# ZMO0399 Peptidase S74 domain-containing protein in Zymomonas mobilis

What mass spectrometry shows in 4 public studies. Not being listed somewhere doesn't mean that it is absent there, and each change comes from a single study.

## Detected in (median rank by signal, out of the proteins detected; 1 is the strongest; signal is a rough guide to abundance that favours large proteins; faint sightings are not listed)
- cultured cells  rank 820 of 1600 (2 studies, 720 to 930)

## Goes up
- cell pellets of Zymomonas mobilis ZM4 expressing Caulobacter crescentus glycosyl hydrolase GH3 | sucrose-adapted growth vs glucose growth | 13-fold (n=3)
- extracellular fraction (culture supernatant) of Zymomonas mobilis ZM4 expressing Caulobacter crescentus glycosyl hydrolase GH3 | sucrose-adapted growth vs glucose growth | 15-fold (n=3)
- Zymomonas mobilis ZM4 cells grown in minimal medium with glucose vs Zymomonas mobilis ZM4 cells grown in rich medium with glucose | minimal vs rich medium, anaerobic, stationary phase | quantified only in MMG anaerobic stationary (n=3)
- Zymomonas mobilis ZM4 cultures grown anaerobically | 50% hydrolysate vs minimal medium | 2.2-fold (n=3)

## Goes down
- extracellular fraction (culture supernatant) of Zymomonas mobilis ZM4 expressing Caulobacter crescentus glycosyl hydrolase GH3 | cellobiose-adapted growth vs glucose growth | 1.9-fold (n=3)
- anaerobic minimal-medium cultures of Zymomonas mobilis ZM4 grown on glucose | 6 h vs first sample during ammonium-limited shift to N2 fixation | 2.4-fold (n=3)
- Zymomonas mobilis ZM4 cultures grown anaerobically | 25% hydrolysate vs minimal medium | 38-fold (n=3)
- Zymomonas mobilis ZM4 cultures grown anaerobically | 100% hydrolysate vs minimal medium | 46-fold (n=3)
- Zymomonas mobilis ZM4 cultures grown anaerobically | 0.1 M isobutanol vs untreated minimal medium | 3.4-fold (n=4)
- Zymomonas mobilis ZM4 cultures grown anaerobically | 0.15 M isobutanol vs untreated minimal medium | 3.8-fold (n=4)